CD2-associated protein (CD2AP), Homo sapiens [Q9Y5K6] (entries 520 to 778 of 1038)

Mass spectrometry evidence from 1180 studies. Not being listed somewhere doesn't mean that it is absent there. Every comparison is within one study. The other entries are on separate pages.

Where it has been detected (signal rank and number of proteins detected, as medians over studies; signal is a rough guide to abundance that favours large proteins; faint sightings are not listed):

* 143B cells; rank 2000 of 4500 (1 study)
* kidney endothelial cells; rank 2700 of 8500 (1 study)
* skin; rank 1700 of 3400 (9 studies, middle half 1600 to 1900)
* macrophages; rank 1800 of 3900 (1 study)
* cartilage chondrocytes; rank 1600 of 3100 (1 study)
* NT2-D1 cells; rank 2000 of 4800 (1 study)
* coronary artery smooth muscle cells; rank 1800 of 3600 (2 studies, 1700 to 1800)
* AMO-1 cells; rank 1900 of 3900 (2 studies, 1500 to 2200)
* brain endothelial cells; rank 2700 of 8500 (1 study)
* intrahepatic cholangiocarcinoma cell lines; rank 1500 of 2700 (1 study)
* aortic smooth muscle cells; rank 2200 of 5300 (1 study)
* OCI-AML3 cells; rank 2100 of 5200 (2 studies, 1900 to 2400)
* bone marrow mesenchymal stromal cells; rank 2100 of 4800 (2 studies, 1500 to 2700)
* HMEC-1 cells; rank 1700 of 3300 (1 study)
* PLB-985 cells; rank 2300 of 5900 (1 study)
* HFF-1 cells (Homo sapiens with Human betaherpesvirus 5); rank 2100 of 5100 (1 study)
* hepatic stellate cells; rank 2400 of 6400 (1 study)
* ECRF24 cells; rank 1700 of 3300 (1 study)
* urinary bladder; rank 1700 of 3100 (2 studies, 830 to 2500)
* testis; rank 2300 of 5700 (1 study)
* melanoma tumor; rank 1600 of 2700 (1 study)
* OCI-AML5 cells; rank 2300 of 5900 (1 study)
* lung endothelial cells; rank 2800 of 8500 (1 study)
* tumor interstitial fluid; rank 1400 of 2200 (1 study)
* SEM cells; rank 2800 of 8100 (1 study)
* T cells; rank 2000 of 4400 (5 studies, 1400 to 2500)
* THP-1 cells (Homo sapiens with Semliki Forest virus); rank 2100 of 4900 (1 study)
* prostate; rank 1500 of 2500 (3 studies, 1100 to 1600)
* HD-MB03 cells; rank 2000 of 4300 (2 studies, 1600 to 2500)
* SCaBER cells; rank 2300 of 5400 (1 study)
* granulosa cells; rank 1900 of 4000 (4 studies, 1600 to 2900)
* NUGC cells; rank 1500 of 2200 (1 study)
* right atrium; rank 2300 of 5200 (2 studies, 2100 to 2500)
* epidermis; rank 1600 of 2600 (1 study)
* monocytes; rank 1800 of 3400 (2 studies, 1600 to 2100)
* Expi293F cells; rank 1800 of 3400 (1 study)
* SK-MEL-239 cells; rank 2200 of 4700 (1 study)
* carotid artery; rank 1500 of 2200 (1 study)
* bile duct; rank 2100 of 4600 (1 study)
* LPS141 cells; rank 2600 of 6600 (1 study)
* meibomian gland carcinoma cells; rank 1900 of 3800 (1 study)
* olfactory mucosa; rank 1800 of 3300 (1 study)
* bladder cancer cell lines; rank 2200 of 4900 (1 study)
* placental villi; rank 1800 of 3200 (1 study)
* OE33 cells; rank 2200 of 4600 (2 studies, 1900 to 2400)
* A549 cells (Homo sapiens with Human adenovirus C serotype 5); rank 2400 of 5600 (1 study)
* adrenal gland; rank 2700 of 6900 (2 studies, 2400 to 2900)
* CHLA-266 cells; rank 1700 of 2700 (1 study)
* fibroblasts; rank 2700 of 6800 (5 studies, 790 to 3100)
* LM3 cells; rank 2400 of 5300 (1 study)
* MV4-11 cells; rank 2700 of 6700 (5 studies, 1500 to 3800)
* limbal epithelial stem cells; rank 2100 of 4100 (1 study)
* hepatocyte spheroids; rank 1800 of 3100 (2 studies, 1700 to 2000)
* acute myeloid leukemia cells; rank 2100 of 4300 (1 study)
* esophageal epithelium; rank 1600 of 2500 (1 study)
* left atrium; rank 2400 of 5300 (1 study)
* cerebral organoids; rank 2600 of 6500 (4 studies, 1500 to 4300)
* U1 cells (Homo sapiens with Human immunodeficiency virus 1); rank 2600 of 6400 (1 study)
* skeletal muscle fibers; rank 1900 of 3200 (1 study)
* CD34+ bone marrow cells; rank 2100 of 4100 (1 study)
* olfactory neuroepithelial cells; rank 1800 of 2900 (1 study)
* CD8+ CAR-T cells; rank 2700 of 6400 (1 study)
* LP-1 cells; rank 3000 of 8100 (1 study)
* circulating osteoprogenitor cells; rank 1800 of 2900 (1 study)
* WI-38 cells; rank 1700 of 2500 (1 study)
* pheochromocytoma cells; rank 2000 of 3600 (1 study)
* KURAMOCHI cells; rank 2400 of 5100 (1 study)
* neuroepithelial stem cells; rank 1900 of 3200 (1 study)
* OPM-2 cells; rank 3100 of 8100 (1 study)
* thyroid gland; rank 2200 of 4100 (2 studies, 1700 to 2700)
* prostate cancer organoids; rank 2900 of 7100 (1 study)
* SK-MEL-2 cells; rank 2800 of 6600 (1 study)
* liver; rank 2500 of 4800 (14 studies, middle half 1800 to 3000)
* blastocyst; rank 2700 of 5800 (1 study)
* placental villi (Homo sapiens with Zika virus); rank 2000 of 3200 (1 study)
* left ventricle myocardium; rank 1800 of 2700 (1 study)
* iPSC-derived midbrain progenitor cells; rank 2900 of 6700 (1 study)
* epithelial cells; rank 1900 of 2900 (1 study)
* DKFZ-BT66 cells; rank 2700 of 5700 (1 study)
* anterior lens capsule; rank 2700 of 5500 (1 study)
* skin tumor; rank 2900 of 6500 (1 study)
* TEX cells; rank 3000 of 6800 (1 study)
* peripheral blood leukocytes; rank 2300 of 4100 (1 study)
* myotubes; rank 2500 of 4800 (1 study)
* D283 Med cells; rank 3600 of 9600 (1 study)
* endometrium; rank 2300 of 4000 (1 study)
* diffuse intrinsic pontine glioma cells; rank 2300 of 3800 (1 study)
* aortic valve; rank 2300 of 3800 (1 study)
* mature monocyte-derived dendritic cells (Homo sapiens with human herpesvirus 1); rank 2300 of 3800 (1 study)
* AML cells; rank 2900 of 5800 (4 studies, 1400 to 3800)
* Huh7 xenograft tumor (Homo sapiens with Mus musculus); rank 2500 of 4400 (1 study)
* 3D bone model; rank 2200 of 3300 (1 study)
* MAST109 cells; rank 3500 of 8700 (1 study)
* HGEK-16 gingival keratinocytes (Homo sapiens with Aggregatibacter aphrophilus with Aggregatibacter actinomycetemcomitans); rank 2200 of 3300 (1 study)
* Ewing sarcoma cells; rank 3300 of 7300 (1 study)
* EA.hy926 cells; rank 3400 of 7900 (2 studies, 3100 to 3700)
* neutrophils; rank 2400 of 3800 (2 studies, 1600 to 3100)
* N/TERT-1 keratinocytes; rank 3200 of 6900 (1 study)
* tumor pericytes; rank 2900 of 5600 (1 study)
* glioblastoma tumor; rank 2200 of 3100 (1 study)
* HepAD38 cells; rank 2600 of 4400 (1 study)
* cardiac fibroblasts; rank 2500 of 3900 (1 study)
* SiHa cells (Homo sapiens with Human papillomavirus type 16); rank 2500 of 3900 (1 study)
* mature monocyte-derived dendritic cells; rank 2400 of 3800 (1 study)
* MUTZ-3 cells; rank 2500 of 4200 (1 study)
* SH-SY5Y cells; rank 3600 of 8400 (9 studies, middle half 3000 to 4000)
* stratum corneum; rank 2400 of 3500 (1 study)
* NBL-S cells; rank 2500 of 3900 (1 study)
* blood neutrophils; rank 2600 of 4300 (5 studies, 260 to 3100)
* HEK293T cells (Homo sapiens with Severe acute respiratory syndrome coronavirus 2); rank 2900 of 5200 (1 study)
* carotid atherosclerotic plaque; rank 2700 of 4400 (1 study)
* interventricular septum; rank 3000 of 5400 (1 study)
* hepatocytes; rank 2700 of 4500 (5 studies, 2100 to 3100)
* DKFZ-BT40 cells; rank 3100 of 5600 (1 study)
* KCNR cells; rank 3800 of 8700 (1 study)
* rectal cancer; rank 2600 of 4000 (1 study)
* CuFi-5 cells; rank 2500 of 3700 (1 study)
* A2780 cells; rank 3600 of 7300 (3 studies, 2900 to 3900)
* midbrain organoids; rank 3300 of 6300 (1 study)
* peripheral blood leukemia cells; rank 3200 of 5600 (3 studies, 2400 to 3500)
* EOL-1 cells; rank 3200 of 5900 (1 study)
* thoracic aorta; rank 3500 of 6800 (1 study)
* Mast97 cells; rank 4100 of 8700 (1 study)
* craniopharyngioma; rank 3200 of 5300 (1 study)
* cultured adipocytes; rank 3400 of 6000 (1 study)
* soleus muscle; rank 3000 of 4700 (2 studies, 2300 to 3700)
* KMS-34 cells; rank 3000 of 4700 (1 study)
* iPSC-derived cardiac cells; rank 3700 of 6800 (1 study)
* medulloblastoma; rank 4000 of 7700 (2 studies, 3900 to 4200)
* Ewing sarcoma xenograft tumors (Homo sapiens with Mus musculus); rank 3400 of 5600 (1 study)
* BT40 cells; rank 3100 of 4600 (1 study)
* medulloblastoma tumor; rank 4200 of 8300 (1 study)
* cardiac organoids; rank 3800 of 6600 (1 study)
* A673 cells; rank 3600 of 5900 (2 studies, 2800 to 4400)
* gingival fibroblasts (Homo sapiens with Human alphaherpesvirus 1); rank 3400 of 5200 (1 study)
* peripheral blood AML blasts; rank 3600 of 5500 (1 study)
* LGG275 astrocytoma cells; rank 3600 of 5300 (1 study)
* ML-2 cells; rank 3700 of 5800 (1 study)
* BE(2)-C cells; rank 4300 of 7400 (1 study)
* induced neurons; rank 4400 of 7600 (3 studies, 3300 to 4900)
* white matter; rank 4300 of 6900 (1 study)
* IMR-90 cells; rank 4600 of 7500 (1 study)
* iPSC-derived neural cells; rank 5100 of 8300 (1 study)
* prefrontal cortex; rank 5400 of 8500 (1 study)

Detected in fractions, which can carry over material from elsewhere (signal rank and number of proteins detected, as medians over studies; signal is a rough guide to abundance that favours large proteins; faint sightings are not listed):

* LAPC-4 cells, extracellular vesicles; rank 180 of 5600 (1 study)
* HEK293T cells, extracellular vesicles; rank 140 of 2300 (4 studies, 130 to 400)
* Caco-2 cells, extracellular vesicles; rank 130 of 1700 (1 study)
* MCF10A cells, extracellular vesicles; rank 110 of 1000 (1 study)
* HIPEC cells, extracellular vesicles; rank 240 of 2200 (1 study)
* urine, extracellular vesicles; rank 190 of 1300 (4 studies, 120 to 680)
* seminal plasma, extracellular vesicles; rank 270 of 2200 (1 study)
* MDA-MB-231 cells, sheddome supernatant; rank 300 of 2100 (1 study)
* K562 cells, NP-40-soluble fraction; rank 500 of 5400 (1 study)
* HIPEC cells, extracellular vesicles (Homo sapiens with Human betaherpesvirus 5); rank 340 of 2300 (1 study)
* pancreatic cancer cell lines, culture medium; rank 480 of 4100 (1 study)
* K562 cells, lysosomal insoluble fraction; rank 450 of 3600 (1 study)
* NCI-H2081 cells, culture medium; rank 290 of 1400 (1 study)
* pancreatic cancer cell lines, cell surface; rank 460 of 3600 (1 study)
* colorectal cancer cell lines, culture medium; rank 540 of 4100 (1 study)
* fibroblasts, cytosol (Homo sapiens with Murine respirovirus); rank 690 of 5900 (1 study)
* OVCAR-8 cells, cell surface; rank 330 of 1300 (1 study)
* fibroblasts, cytosol; rank 730 of 6100 (1 study)
* lung cancer cell lines, culture medium; rank 600 of 4100 (1 study)
* cancer-associated fibroblasts, culture medium; rank 670 of 4100 (1 study)
* COLO 205 cells, extracellular vesicles; rank 480 of 2100 (1 study)
* HBEC34-KT cells, culture medium; rank 390 of 1400 (1 study)
* virions (Zaire ebolavirus with Homo sapiens); rank 620 of 3300 (1 study)
* LNCaP cells, extracellular vesicles; rank 690 of 3800 (1 study)
* pancreatic cancer cell lines, nucleus; rank 620 of 2800 (1 study)
* Huh7 cells, cytoplasm; rank 900 of 5700 (1 study)
* MDA-MB-231 cells, extracellular vesicles; rank 520 of 1800 (1 study)
* naive pluripotent stem cells, chromatin; rank 950 of 5600 (1 study)
* Jurkat cells, extracellular vesicles; rank 820 of 4100 (2 studies, 740 to 890)
* LS1034 cells, culture medium; rank 990 of 5700 (1 study)
* HEK293T cells, REEP5-positive ER membrane vesicles; rank 800 of 3700 (1 study)
* PANC-1 cells, extracellular vesicles; rank 700 of 2500 (1 study)
* HEK293 cells, soluble fraction; rank 910 of 4300 (1 study)
* HEK293 cells, mitochondria; rank 880 of 3600 (2 studies, 590 to 1200)
* MDA-MB-231 cells, cytosol; rank 960 of 4200 (1 study)
* MDA-MB-231 cells, nucleus; rank 1000 of 4600 (1 study)
* HEK293F cells, cytoplasm; rank 1100 of 5700 (1 study)
* fibroblasts, organelles (Homo sapiens with Murine respirovirus); rank 1300 of 6700 (1 study)
* HNSCC cell lines, culture medium; rank 850 of 3000 (1 study)
* HEK293T cells, microsomes; rank 1300 of 6400 (1 study)
* fibroblasts, organelles; rank 1400 of 6700 (1 study)
* fibroblasts, nucleus (Homo sapiens with Murine respirovirus); rank 1400 of 6600 (1 study)
* HEK293F cells, microsomes; rank 1000 of 3500 (1 study)
* MDA-MB-231 cells, membranes; rank 1200 of 4300 (1 study)
* fibroblasts, nucleus; rank 1500 of 6600 (1 study)
* engineered vascular tissue, soluble extract; rank 2100 of 8100 (1 study)

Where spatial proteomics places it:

* nucleus (UniProt gives cytoplasm and cytoskeleton); U2OS cells, CFBE41o- cells
* cytosol, including cytoskeleton; HCC827 cells, NCI-H322 cells

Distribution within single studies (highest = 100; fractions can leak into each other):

* haematopoietic and lymphoid cancer cell lines 100, kidney cancer cell lines 98, prostate cancer cell lines 95, large intestine cancer cell lines 88, down to soft tissue cancer cell lines 25
* HCC1569 cells 100, SK-BR-3 cells 76, HCC1937 cells 73, HCC70 cells 69, down to BT-549 cells 44
* HCC1143 cells 100, SUM149PT cells 77, CAL-51 cells 73, HCC1419 cells 71, down to HCC38 cells 31
* HCC1599 cells 100, MDA-MB-231 cells 79, MDA-MB-468 cells 52, MDA-MB-453 cells 51, down to BT-549 cells 33
* induced pluripotent stem cells 100, foreskin fibroblasts 60, embryoid bodies 54
* ACHN cells 100, Caki-1 cells 85, Caki-2 cells 83, ECRF24 cells 23, down to A-498 cells 20
* SET-2 cells 100, HEL92.1.7 cells 73, UT-7 cells 68, KG-1a cells 60, down to MOLM-13 cells 2
* COG-LL-317 cells 100, KARPAS-45 cells 87, COG-LL-332h cells 85, P12-ICHIKAWA cells 84, down to ALL-PO cells 26
* TT cells 100, COR-L24 cells 76, SU.86.86 cells 44, KYSE-270 cells 39
* 2102Ep cells 100, embryonic stem cells 96
* CAL-33 cells 100, Jurkat cells 88, HEK293T cells 69, SK-N-AS cells 33
* U2OS cells 100, RPE1 cells 87, HCT116 cells 78, HEK293T cells 54
* HLF cells 100, HLE cells 93, PLC/PRF/5 cells 83, SNU-387 cells 83, down to HuH-6 cells 46
* A431 cells 100, K562 cells 42, NCI-H2030 cells 32, NCI-H1975 cells 29, down to BLM cells 18
* Panc 10.05 cells 100, AsPC-1 cells 72, SW1990 cells 54, HPAC cells 31, down to MIA PaCa-2 cells 24
* K562 cells 100, U2OS cells 66, GAMG cells 46, HEK293 cells 44, down to Jurkat cells 16
* HLF cells 100, HLE cells 94, PLC/PRF/5 cells 84, SNU-387 cells 83, down to Huh-6 cells 46
* PANC-1 cells 100, PANC-1 and stellate cell co-culture 57, pancreatic stellate cells 17
* IGROV1 cells 100, CaOV3 cells 61, JHOC-5 cells 50, OVSAHO cells 49, down to A2780 cells 9
* bone marrow reticulocytes 100, reticulocytes 21
* fractions of neural stem cells: cytosol 100, whole 78, nucleus 47
* K562 cells 100, MOLM-16 cells 92, NOMO-1 cells 36
* fractions of MDA-MB-231 cells: small extracellular vesicles 100, large extracellular vesicles 56, blebbisomes 49, motile vesicles 44

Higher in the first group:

* 22Rv1 prostate cancer cells vs benign RWPE-1 cells, both in MEM, in human 22Rv1 prostate cancer cells vs human RWPE-1 benign prostate epithelial cells: 2.2-fold (n=3)
* term vs second trimester gestation, in extracellular vesicles isolated from human amniotic fluid: 3.4-fold (n=6)
* bone marrow (immature) reticulocytes vs circulating reticulocytes, in human bone marrow reticulocytes vs human circulating reticulocytes isolated from peripheral blood: 3.6-fold (n=4)
* SARS-CoV-2 infection (24 h) vs mock, in human Calu-3 cells: 1.9-fold (n=3)
* differentiated cells vs stem cells, in differentiated epithelial cells of human colon organoids grown in vitro vs stem cells of human colon organoids grown in vitro: 1.9-fold (n=3)
* UVA irradiation (7 days) vs unirradiated, in primary normal human epidermal keratinocytes (NHEK) expanded in culture: quantified only in UVA 7 d (n=3)
* polychromatophilic stage vs late basophilic stage, in FACS-sorted erythroid cells from in vitro differentiation of human CD34+ hematopoietic stem and progenitor cells: 1.6-fold (n=4)
* neoplastic parenchyma vs histologically healthy acinar parenchyma, in microdissected parenchymal regions of pancreas from pancreatic ductal adenocarcinoma patients: 2.3-fold (n=9)
* IFNα2a vs untreated, in USP18 knockout, in human HAP1 cells: quantified only in KO + IFN (n=3)
* 14 days on 3D PDMS scaffolds vs day 0, in CD34-positive hematopoietic stem cells from mobilized peripheral blood of healthy donors, expanded in vitro: 1.5-fold (n=4)
* day 11 vs day 7 of culture, in human hematopoietic stem cells cultured ex vivo: 2.2-fold (n=4)
* HNF4A DNA-binding domain deletion vs wild type, at day 16, in immature hepatocytes (day 16 of differentiation) derived from human embryonic stem cells: 1.6-fold (n=4)
* HCMV infection (48 h) vs mock, in wild-type cells, in human HFF-1 foreskin fibroblasts: 1.8-fold (n=4)
* iPSC 201B7 vs parental dermal fibroblasts, in human induced pluripotent stem cells 201B7 vs human dermal fibroblasts HDF1388 in culture: 2.1-fold (n=3)
* IFNγ plus LPS (48 h) vs untreated, in macrophages differentiated from human induced pluripotent stem cells: 1.6-fold (n=3)
* basal-out suspension culture vs Matrigel culture, both in differentiation medium for 6 days, in human jejunal enteroids derived from adult stem cells: 1.6-fold (n=4)
* apical-out suspension culture vs Matrigel culture, both in differentiation medium for 6 days, in human jejunal enteroids derived from adult stem cells: 2.4-fold (n=4)
* MYLIP knockdown vs non-targeting control, in lysosomes isolated by Lyso-IP from human K562 CRISPRi cells (total lysosomal extract): 1.7-fold (n=3)
* ATP6V1E1 knockdown vs non-targeting control, in lysosomes isolated by Lyso-IP from human K562 CRISPRi cells (total lysosomal extract): 1.7-fold (n=3)
* PUM2 siRNA vs non-targeting siRNA, in human KGN granulosa tumor cells: 1.7-fold (n=3)
* hepatocellular carcinoma tumor vs adjacent non-tumor tissue, in liver tissue from patients with hepatocellular carcinoma: 2-fold (n=124)
* hepatocellular carcinoma tumor vs matched adjacent non-tumor tissue, in liver tissue of hepatocellular carcinoma patients: 2.3-fold (n=8)
* lymphocyte-rich hepatocellular carcinoma vs adjacent normal tissue, in formalin-fixed paraffin-embedded liver tissue from patients with hepatocellular carcinoma: 2.6-fold (n=13)
* apalutamide-resistant vs parental, in human LNCaP prostate cancer cells grown as 3D organoids in matrix: 1.8-fold (n=4)
* 10 nM R1881 vs ethanol vehicle, in human LNCaP cells grown in charcoal-stripped serum medium: 1.7-fold (n=3)
* M1 macrophages vs monocytes, in monocyte-derived myeloid cells from healthy human blood donors vs monocytes from healthy human blood donors: 2.4-fold (n=3)
* M2 macrophages vs monocytes, in monocyte-derived myeloid cells from healthy human blood donors vs monocytes from healthy human blood donors: 2.2-fold (n=3)
* TGF-β1 (10 days) vs untreated, in human MCF10A cells: 1.5-fold (n=2)
* FGF2 (24 h) vs control, in human MCF-7 breast cancer cells: 1.6-fold (n=3)
* tamoxifen-resistant (TAMR) vs parental, both serum-starved and unstimulated, in human MCF7 breast cancer cells: 1.6-fold (n=3)
* MDA-MB-231 triple-negative breast cancer cells vs non-tumorigenic MCF-10A cells, in human MDA-MB-231 breast cancer cells vs human MCF-10A breast epithelial cells: 2.1-fold (n=9)
* CAF-induced MDSC vs immature dendritic cells, in monocyte-derived myeloid cells from healthy human blood donors: 2.6-fold (n=3)
* day 59 duct-like organoids vs day 13 pancreatic progenitors, in pancreatic cells differentiated in vitro from human embryonic stem cell line HUES8: 1.8-fold (n=3)
* long-term zinc treatment vs untreated, in human PC-3 prostate cancer cells: 1.6-fold (n=3)
* doxycycline-induced EWSR1-FLI1 knockdown vs untreated, in human RD-ES Ewing sarcoma cells with doxycycline-inducible EWSR1-FLI1 shRNA: 1.8-fold (n=3)
* 48 h after enzymatic dissociation vs undissociated monolayer, in human induced pluripotent stem cell-derived retinal pigment epithelium monolayers: 1.3-fold (n=3)
* retinoic acid then retinoic acid plus TPA in 10% FBS for 6 days vs undifferentiated, in human SH-SY5Y neuroblastoma cells: 1.7-fold (n=3)
* retinoic acid then retinoic acid plus TPA in 3% FBS for 6 days vs undifferentiated, in human SH-SY5Y neuroblastoma cells: 2-fold (n=3)

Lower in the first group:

* CR-1-31-B (10 nM, 36 h) vs DMSO, in human A375 melanoma cells: 1.5-fold (n=4)
* actinomycin D + nutlin-3a vs untreated, in human A549 lung carcinoma cells (lysate): 2-fold (n=3)
* adipogenic differentiation (14 days) vs undifferentiated, in human bone marrow-derived mesenchymal stromal cells expanded in culture: 2.4-fold (n=5)
* 96 h after BCR stimulation vs before stimulation, in primary chronic lymphocytic leukemia B cells from peripheral blood of patients, cultured ex vivo: 1.7-fold (n=6)
* inflamed Crohn's disease vs non-IBD control, in colon mucosa from surgical resections of humans: 1.6-fold (n=8)
* cortical organoids (IDMA medium) vs undifferentiated iPSCs, in 10-week cortical organoids differentiated from human induced pluripotent stem cells vs human induced pluripotent stem cells (UCLiOO017-A-1 line): quantified only in iPSC (n=3)